RPL27, Large ribosomal subunit protein eL27 in Macaca fascicularis [Q4R8Z4]

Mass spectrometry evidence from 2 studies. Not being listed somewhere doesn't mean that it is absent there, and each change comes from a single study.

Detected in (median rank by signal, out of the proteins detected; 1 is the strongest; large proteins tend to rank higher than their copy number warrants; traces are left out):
liver | no. 790 of 4300 (1 study)
cerebral cortex | no. 1300 of 5300 (1 study)
spinal cord | no. 2000 of 5200 (1 study)